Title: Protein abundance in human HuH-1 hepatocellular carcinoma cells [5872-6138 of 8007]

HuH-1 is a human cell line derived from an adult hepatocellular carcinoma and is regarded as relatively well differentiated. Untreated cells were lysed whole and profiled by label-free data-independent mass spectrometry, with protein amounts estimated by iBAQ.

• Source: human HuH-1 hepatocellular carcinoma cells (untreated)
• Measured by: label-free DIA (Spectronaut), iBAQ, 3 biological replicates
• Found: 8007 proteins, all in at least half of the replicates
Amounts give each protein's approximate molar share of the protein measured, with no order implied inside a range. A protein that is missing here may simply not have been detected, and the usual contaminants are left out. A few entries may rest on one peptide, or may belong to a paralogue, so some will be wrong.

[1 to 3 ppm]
ABLIM3 (Actin-binding LIM protein 3) [O94929]; ADAM17 (Disintegrin and metalloproteinase domain-containing protein 17) [P78536]; ALDH1A3 (Retinaldehyde dehydrogenase 3) [P47895]; ALG11 (GDP-Man:Man(3)GlcNAc(2)-PP-Dol alpha-1,2-mannosyltransferase) [Q2TAA5]; ALG14 (UDP-N-acetylglucosamine transferase subunit ALG14) [Q96F25]; ALKBH8 (tRNA (carboxymethyluridine(34)-5-O)-methyltransferase ALKBH8) [Q96BT7]; ANKRD40 (Ankyrin repeat domain-containing protein 40) [Q6AI12]; ANKRD49 (Ankyrin repeat domain-containing protein 49) [Q8WVL7]; AP5Z1 (AP-5 complex subunit zeta-1) [O43299]; ARF1 (ADP-ribosylation factor 1) [P84077]; ARG1 (Arginase-1) [P05089]; ARHGEF11 (Rho guanine nucleotide exchange factor 11) [O15085]; ARHGEF18 (Rho guanine nucleotide exchange factor 18) [Q6ZSZ5].
ARID4B (AT-rich interactive domain-containing protein 4B) [Q4LE39]; ARL14EP (ARL14 effector protein) [Q8N8R7]; ARSB (Arylsulfatase B) [P15848]; ATAD2B (ATPase family AAA domain-containing protein 2B) [Q9ULI0]; ATP9A (Probable phospholipid-transporting ATPase IIA) [O75110]; AZI2 (5-azacytidine-induced protein 2) [Q9H6S1]; B3GLCT (Beta-1,3-glucosyltransferase) [Q6Y288]; B9D1 (B9 domain-containing protein 1) [Q9UPM9]; BAG4 (BAG family molecular chaperone regulator 4) [O95429]; BAP1 (Ubiquitin carboxyl-terminal hydrolase BAP1) [Q92560]; BCL3 (B-cell lymphoma 3 protein) [P20749]; BEND3 (BEN domain-containing protein 3) [Q5T5X7]; BOD1L1 (Biorientation of chromosomes in cell division protein 1-like 1) [Q8NFC6].
BRD1 (Bromodomain-containing protein 1) [O95696]; BSCL2 (Seipin) [Q96G97]; C1GALT1C1 (C1GALT1-specific chaperone 1) [Q96EU7]; C1QTNF3 (Complement C1q tumor necrosis factor-related protein 3) [Q9BXJ4]; C2orf69 (Mitochondrial protein C2orf69) [Q8N8R5]; CAMKK2 (Calcium/calmodulin-dependent protein kinase kinase 2) [Q96RR4]; CAMSAP1 (Calmodulin-regulated spectrin-associated protein 1) [Q5T5Y3]; CARD19 (Caspase recruitment domain-containing protein 19) [Q96LW7]; CASKIN2 (Caskin-2) [Q8WXE0]; CCDC174 (Coiled-coil domain-containing protein 174) [Q6PII3]; CCPG1 (Cell cycle progression protein 1) [Q9ULG6]; CD58 (Lymphocyte function-associated antigen 3) [P19256]; CDK13 (Cyclin-dependent kinase 13) [Q14004].
CDK5RAP2 (CDK5 regulatory subunit-associated protein 2) [Q96SN8]; CENPQ (Centromere protein Q) [Q7L2Z9]; CENPU (Centromere protein U) [Q71F23]; CEP97 (Centrosomal protein of 97 kDa) [Q8IW35]; CKAP2 (Cytoskeleton-associated protein 2) [Q8WWK9]; CLEC3B (Tetranectin) [P05452]; CLMN (Calmin) [Q96JQ2]; CNTFR (Ciliary neurotrophic factor receptor subunit alpha) [P26992]; COA4 (Cytochrome c oxidase assembly factor 4 homolog, mitochondrial) [Q9NYJ1]; COMMD1 (COMM domain-containing protein 1) [Q8N668]; CORO2A (Coronin-2A) [Q92828]; COX15 (Heme A synthase COX15) [Q7KZN9]; CRELD2 (Protein disulfide isomerase CRELD2) [Q6UXH1].
CTDP1 (RNA polymerase II subunit A C-terminal domain phosphatase) [Q9Y5B0]; CTNNAL1 (Alpha-catulin) [Q9UBT7]; CUEDC2 (CUE domain-containing protein 2) [Q9H467]; CYP2J2 (Cytochrome P450 2J2) [P51589]; DDO (D-aspartate oxidase) [Q99489]; DDX19B (ATP-dependent RNA helicase DDX19B) [Q9UMR2]; DENND4C (DENN domain-containing protein 4C) [Q5VZ89]; DGAT1 (Diacylglycerol O-acyltransferase 1) [O75907]; DHDDS (Dehydrodolichyl diphosphate synthase complex subunit DHDDS) [Q86SQ9]; DHRS13 (Dehydrogenase/reductase SDR family member 13) [Q6UX07]; DMD (Dystrophin) [P11532]; DPCD (Protein DPCD) [Q9BVM2]; DPP8 (Dipeptidyl peptidase 8) [Q6V1X1].
DUSP14 (Dual specificity protein phosphatase 14) [O95147]; DUSP22 (Dual specificity protein phosphatase 22) [Q9NRW4]; DYRK1A (Dual specificity tyrosine-phosphorylation-regulated kinase 1A) [Q13627]; EFCAB14 (EF-hand calcium-binding domain-containing protein 14) [O75071]; ELAVL2 (ELAV-like protein 2) [Q12926]; EP300 (Histone acetyltransferase p300) [Q09472]; ERCC1 (DNA excision repair protein ERCC-1) [P07992]; ERCC4 (DNA repair endonuclease XPF) [Q92889]; ERCC5 (DNA excision repair protein ERCC-5) [P28715]; ERCC6 (Chimeric ERCC6-PGBD3 protein) [P0DP91]; ERRFI1 (ERBB receptor feedback inhibitor 1) [Q9UJM3]; EXD2 (Exonuclease 3'-5' domain-containing protein 2) [Q9NVH0]; FAM111B (Serine protease FAM111B) [Q6SJ93].
FASTKD1 (FAST kinase domain-containing protein 1, mitochondrial) [Q53R41]; FBXL15 (F-box/LRR-repeat protein 15) [Q9H469]; FCSK (L-fucose kinase) [Q8N0W3]; FEZ2 (Fasciculation and elongation protein zeta-2) [Q9UHY8]; FILIP1L (Filamin A-interacting protein 1-like) [Q4L180]; FLYWCH2 (FLYWCH family member 2) [Q96CP2]; FMO4 (Dimethylaniline monooxygenase [N-oxide-forming] 4) [P31512]; FPGS (Folylpolyglutamate synthase, mitochondrial) [Q05932]; GATAD1 (GATA zinc finger domain-containing protein 1) [Q8WUU5]; GBA2 (Non-lysosomal glucosylceramidase) [Q9HCG7]; GCKR (Glucokinase regulatory protein) [Q14397]; GPBP1 (Vasculin) [Q86WP2]; GRB10 (Growth factor receptor-bound protein 10) [Q13322].
GRB7 (Growth factor receptor-bound protein 7) [Q14451]; HAUS1 (HAUS augmin-like complex subunit 1) [Q96CS2]; HIP1 (Huntingtin-interacting protein 1) [O00291]; HLCS (Biotin--protein ligase) [P50747]; HPS3 (BLOC-2 complex member HPS3) [Q969F9]; ICA1 (Islet cell autoantigen 1) [Q05084]; IGF1R (Insulin-like growth factor 1 receptor) [P08069]; IGFBP3 (Insulin-like growth factor-binding protein 3) [P17936]; IGSF3 (Immunoglobulin superfamily member 3) [O75054]; IKBKB (Inhibitor of nuclear factor kappa-B kinase subunit beta) [O14920]; INSR (Insulin receptor) [P06213]; INTS4 (Integrator complex subunit 4) [Q96HW7]; IRAK4 (Interleukin-1 receptor-associated kinase 4) [Q9NWZ3].
KCTD10 (BTB/POZ domain-containing adapter for CUL3-mediated RhoA degradation protein 3) [Q9H3F6]; KDM5A (Lysine-specific demethylase 5A) [P29375]; KDM5C (Lysine-specific demethylase 5C) [P41229]; KIAA0319L (Dyslexia-associated protein KIAA0319-like protein) [Q8IZA0]; KIAA1191 (Putative monooxygenase p33MONOX) [Q96A73]; KIF14 (Kinesin-like protein KIF14) [Q15058]; KIF18B (Kinesin-like protein KIF18B) [Q86Y91]; KIF20B (Kinesin-like protein KIF20B) [Q96Q89]; KIFAP3 (Kinesin-associated protein 3) [Q92845]; KIRREL3-AS3 (Putative uncharacterized protein KIRREL3-AS3) [Q8N7Y1]; KLF13 (Krueppel-like factor 13) [Q9Y2Y9]; LDAH (Lipid droplet-associated hydrolase) [Q9H6V9]; LETMD1 (LETM1 domain-containing protein 1) [Q6P1Q0].
LIG4 (DNA ligase 4) [P49917]; LONP2 (Lon protease homolog 2, peroxisomal) [Q86WA8]; LRCH1 (Leucine-rich repeat and calponin homology domain-containing protein 1) [Q9Y2L9]; LYSMD1 (LysM and putative peptidoglycan-binding domain-containing protein 1) [Q96S90]; MACO1 (Macoilin) [Q8N5G2]; MAGEA9 (Melanoma-associated antigen 9) [P43362]; MAPK8IP3 (C-Jun-amino-terminal kinase-interacting protein 3) [Q9UPT6]; MARK3 (MAP/microtubule affinity-regulating kinase 3) [P27448]; MB21D2 (Nucleotidyltransferase MB21D2) [Q8IYB1]; MDP1 (Magnesium-dependent phosphatase 1) [Q86V88]; MED14 (Mediator of RNA polymerase II transcription subunit 14) [O60244]; MED22 (Mediator of RNA polymerase II transcription subunit 22) [Q15528]; METTL26 (Methyltransferase-like 26) [Q96S19].
MIF4GD (MIF4G domain-containing protein) [A9UHW6]; MINK1 (Misshapen-like kinase 1) [Q8N4C8]; MMP15 (Matrix metalloproteinase-15) [P51511]; MND1 (Meiotic nuclear division protein 1 homolog) [Q9BWT6]; MOSPD1 (Motile sperm domain-containing protein 1) [Q9UJG1]; MTCL1 (Microtubule cross-linking factor 1) [Q9Y4B5]; MTX3 (Metaxin-3) [Q5HYI7]; MYL9 (Myosin regulatory light polypeptide 9) [P24844]; MYO19 (Unconventional myosin-XIX) [Q96H55]; NAA80 (N-alpha-acetyltransferase 80) [Q93015]; NDUFAF6 (NADH dehydrogenase (ubiquinone) complex I, assembly factor 6) [Q330K2]; NEPRO (Nucleolus and neural progenitor protein) [Q6NW34]; NGEF (Ephexin-1) [Q8N5V2].
NME2P1 (Putative nucleoside diphosphate kinase) [O60361]; NUS1 (Dehydrodolichyl diphosphate synthase complex subunit NUS1) [Q96E22]; OFD1 (Centriole and centriolar satellite protein OFD1) [O75665]; ORAI1 (Calcium release-activated calcium channel protein 1) [Q96D31]; OSBPL5 (Oxysterol-binding protein-related protein 5) [Q9H0X9]; OXNAD1 (Oxidoreductase NAD-binding domain-containing protein 1) [Q96HP4]; OXR1 (Oxidation resistance protein 1) [Q8N573]; PAAT (ATPase PAAT) [Q9H8K7]; PATZ1 (POZ-, AT hook-, and zinc finger-containing protein 1) [Q9HBE1]; PAXIP1 (PAX-interacting protein 1) [Q6ZW49]; PCDH7 (Protocadherin-7) [O60245]; PDZD8 (PDZ domain-containing protein 8) [Q8NEN9]; PEX7 (Peroxisomal targeting signal 2 receptor) [O00628].
PGM2L1 (Glucose 1,6-bisphosphate synthase) [Q6PCE3]; PHACTR2 (Phosphatase and actin regulator 2) [O75167]; PHF10 (PHD finger protein 10) [Q8WUB8]; PHF2 (Lysine-specific demethylase PHF2) [O75151]; PI4KB (Phosphatidylinositol 4-kinase beta) [Q9UBF8]; PIGO (GPI ethanolamine phosphate transferase 3, catalytic subunit) [Q8TEQ8]; PLEKHG3 (Pleckstrin homology domain-containing family G member 3) [A1L390]; PNMA6A (Paraneoplastic antigen-like protein 6A) [P0CW24]; POFUT2 (GDP-fucose protein O-fucosyltransferase 2) [Q9Y2G5]; POGK (Pogo transposable element with KRAB domain) [Q9P215]; POLR3E (DNA-directed RNA polymerase III subunit RPC5) [Q9NVU0]; PPP1R12B (Protein phosphatase 1 regulatory subunit 12B) [O60237]; PPTC7 (Protein phosphatase PTC7 homolog) [Q8NI37].
PRDM10 (PR domain zinc finger protein 10) [Q9NQV6]; PSMC3IP (Homologous-pairing protein 2 homolog) [Q9P2W1]; PTPRA (Receptor-type tyrosine-protein phosphatase alpha) [P18433]; PTTG1IP (Pituitary tumor-transforming gene 1 protein-interacting protein) [P53801]; PWWP2A (PWWP domain-containing protein 2A) [Q96N64]; PXK (PX domain-containing protein kinase-like protein) [Q7Z7A4]; R3HDM1 (R3H domain-containing protein 1) [Q15032]; RAB28 (Ras-related protein Rab-28) [P51157]; RALGAPB (Ral GTPase-activating protein subunit beta) [Q86X10]; RECQL4 (ATP-dependent DNA helicase Q4) [O94761]; RELB (Transcription factor RelB) [Q01201]; RELL1 (RELT-like protein 1) [Q8IUW5]; RERE (Arginine-glutamic acid dipeptide repeats protein) [Q9P2R6].
RHBDF1 (Inactive rhomboid protein 1) [Q96CC6]; RIGI (Antiviral innate immune response receptor RIG-I) [O95786]; RNF34 (E3 ubiquitin-protein ligase RNF34) [Q969K3]; RUFY3 (Protein RUFY3) [Q7L099]; S100A9 (Protein S100-A9) [P06702]; SAMD4B (Protein Smaug homolog 2) [Q5PRF9]; SCARF2 (Scavenger receptor class F member 2) [Q96GP6]; SCYL3 (Protein-associating with the carboxyl-terminal domain of ezrin) [Q8IZE3]; SDHAF1 (Succinate dehydrogenase assembly factor 1, mitochondrial) [A6NFY7]; SGK3 (Serine/threonine-protein kinase Sgk3) [Q96BR1]; SH3D19 (SH3 domain-containing protein 19) [Q5HYK7]; SH3KBP1 (SH3 domain-containing kinase-binding protein 1) [Q96B97]; SIK3 (Serine/threonine-protein kinase SIK3) [Q9Y2K2].
SLC19A1 (Reduced folate transporter) [P41440]; SLC35A3 (UDP-N-acetylglucosamine transporter) [Q9Y2D2]; SLC39A10 (Zinc transporter ZIP10) [Q9ULF5]; SLC39A11 (Zinc transporter ZIP11) [Q8N1S5]; SLC4A4 (Electrogenic sodium bicarbonate cotransporter 1) [Q9Y6R1]; SLC4A7 (Sodium bicarbonate cotransporter 3) [Q9Y6M7]; SLX4 (Structure-specific endonuclease subunit SLX4) [Q8IY92]; SMAD5 (Mothers against decapentaplegic homolog 5) [Q99717]; SMG1 (Serine/threonine-protein kinase SMG1) [Q96Q15]; SMURF1 (E3 ubiquitin-protein ligase SMURF1) [Q9HCE7]; SNAPC5 (snRNA-activating protein complex subunit 5) [O75971]; SNED1 (Sushi, nidogen and EGF-like domain-containing protein 1) [Q8TER0]; SNX30 (Sorting nexin-30) [Q5VWJ9].
SORBS2 (Sorbin and SH3 domain-containing protein 2) [O94875]; SOS1 (Son of sevenless homolog 1) [Q07889]; SPTLC2 (Serine palmitoyltransferase 2) [O15270]; SRR (Serine racemase) [Q9GZT4]; SSNA1 (Microtubule nucleation factor SSNA1) [O43805]; STON2 (Stonin-2) [Q8WXE9]; STXBP5 (Syntaxin-binding protein 5) [Q5T5C0]; TAB2 (TGF-beta-activated kinase 1 and MAP3K7-binding protein 2) [Q9NYJ8]; TAF1 (Transcription initiation factor TFIID subunit 1) [P21675]; TAF5L (TAF5-like RNA polymerase II p300/CBP-associated factor-associated factor 65 kDa subunit 5L) [O75529]; TBC1D10B (TBC1 domain family member 10B) [Q4KMP7]; TBXT (T-box transcription factor T) [O15178]; TCEAL1 (Transcription elongation factor A protein-like 1) [Q15170].
TCF20 (Transcription factor 20) [Q9UGU0]; TCF7L2 (Transcription factor 7-like 2) [Q9NQB0]; TDP1 (Tyrosyl-DNA phosphodiesterase 1) [Q9NUW8]; TEDC1 (Tubulin epsilon and delta complex protein 1) [Q86SX3]; TEFM (Transcription elongation factor, mitochondrial) [Q96QE5]; TENM3 (Teneurin-3) [Q9P273]; TFPT (TCF3 fusion partner) [P0C1Z6]; TJP3 (Tight junction protein ZO-3) [O95049]; TMEM237 (Transmembrane protein 237) [Q96Q45]; TMEM245 (Transmembrane protein 245) [Q9H330]; TMEM50B (Transmembrane protein 50B) [P56557]; TMUB2 (Transmembrane and ubiquitin-like domain-containing protein 2) [Q71RG4]; TNPO2 (Transportin-2) [O14787].
TONSL (Tonsoku-like protein) [Q96HA7]; TOP1MT (DNA topoisomerase I, mitochondrial) [Q969P6]; TOPBP1 (DNA topoisomerase 2-binding protein 1) [Q92547]; TRAF6 (TNF receptor-associated factor 6) [Q9Y4K3]; TRAFD1 (TRAF-type zinc finger domain-containing protein 1) [O14545]; TRMT61B (tRNA (adenine(58)-N(1))-methyltransferase, mitochondrial) [Q9BVS5]; TRNAU1AP (tRNA selenocysteine 1-associated protein 1) [Q9NX07]; TRO (Trophinin) [Q12816]; TRPC4AP (Short transient receptor potential channel 4-associated protein) [Q8TEL6]; TSC2 (Tuberin) [P49815]; TSKU (Tsukushi) [Q8WUA8]; TTF2 (Transcription termination factor 2) [Q9UNY4]; TULP3 (Tubby-related protein 3) [O75386].
TYW3 (tRNA wybutosine-synthesizing protein 3 homolog) [Q6IPR3]; UBD (Ubiquitin D) [O15205]; UBR1 (E3 ubiquitin-protein ligase UBR1) [Q8IWV7]; UCK1 (Uridine-cytidine kinase 1) [Q9HA47]; UGT1A3 (UDP-glucuronosyltransferase 1A3) [P35503]; UGT2B28 (UDP-glucuronosyltransferase 2B28) [Q9BY64]; UIMC1 (BRCA1-A complex subunit RAP80) [Q96RL1]; USP25 (Ubiquitin carboxyl-terminal hydrolase 25) [Q9UHP3]; USP33 (Ubiquitin carboxyl-terminal hydrolase 33) [Q8TEY7]; VLDLR (Very low-density lipoprotein receptor) [P98155]; WDR59 (GATOR2 complex protein WDR59) [Q6PJI9]; ZBTB2 (Zinc finger and BTB domain-containing protein 2) [Q8N680]; ZBTB7A (Zinc finger and BTB domain-containing protein 7A) [O95365].
ZDHHC20 (Palmitoyltransferase ZDHHC20) [Q5W0Z9]; ZFP36L2 (mRNA decay activator protein ZFP36L2) [P47974]; ZKSCAN1 (Zinc finger protein with KRAB and SCAN domains 1) [P17029]; ZMYM2 (Zinc finger MYM-type protein 2) [Q9UBW7]; ZNF687 (Zinc finger protein 687) [Q8N1G0]; ZNFX1 (NFX1-type zinc finger-containing protein 1) [Q9P2E3]; ZZEF1 (Zinc finger ZZ-type and EF-hand domain-containing protein 1) [O43149].